**Mus musculus H2bc12 Histone H2B type 1-K**

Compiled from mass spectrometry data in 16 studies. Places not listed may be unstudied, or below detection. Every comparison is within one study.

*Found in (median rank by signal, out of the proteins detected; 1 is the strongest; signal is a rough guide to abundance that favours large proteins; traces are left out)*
  B cells	no. 3 of 7500 (1 study)
  small mesenteric artery	no. 21 of 1100 (1 study)
  spinal cord neural stem cells	no. 69 of 5400 (1 study)
  middle cerebral artery	no. 33 of 1100 (1 study)
  kidney (Mus musculus with Mouse kidney parvovirus)	no. 310 of 2100 (1 study)
  NIH-3T3 cells	no. 1700 of 5700 (3 studies, 10 to 1800)
  lung	no. 4200 of 7900 (1 study)
  brain	no. 5200 of 9900 (1 study)

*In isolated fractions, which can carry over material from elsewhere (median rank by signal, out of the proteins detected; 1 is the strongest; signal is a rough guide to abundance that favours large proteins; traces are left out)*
  pluripotent stem cells, chromatin	no. 140 of 5600 (1 study)
  kidney, nuclear extract	no. 170 of 7200 (1 study)
  lung, nuclear extract	no. 260 of 7400 (1 study)
  liver, nuclear extract	no. 370 of 6500 (1 study)
  striatum, synaptosomes	no. 2000 of 7800 (1 study)

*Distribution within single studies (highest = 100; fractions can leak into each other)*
  blastocyst 100, morula 65, 8-cell embryo 62, late 2-cell embryo 44

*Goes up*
  bronchoalveolar lavage fluid of mice | LPS (48 h) vs unchallenged, wild type mice | 8.2-fold
  bronchoalveolar lavage fluid of mice | LPS (48 h) vs unchallenged, mannose receptor knockout mice | 23-fold

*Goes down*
  primary CD4+ T cells from mice transduced with an empty vector | CD3/CD28 activation for 48 h vs non-stimulated, empty vector | 2.7-fold (n=4)
  naive CD4+ T cells purified from spleens of mice | 24 h activation with anti-CD3/CD28 vs resting, young mice | 2.2-fold (n=3)
  mouse NIH-3T3 fibroblasts | valinomycin vs vehicle | quantified only in DMSO control (n=3)

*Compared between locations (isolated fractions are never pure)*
  Mus musculus nuclear extract | kidney vs liver, ZT4 | 2.1-fold higher (n=3)
  Mus musculus nuclear extract | kidney vs liver, ZT10 | 3.9-fold higher (n=3)
  Mus musculus nuclear extract | lung vs liver, ZT10 | 2.9-fold higher (n=3)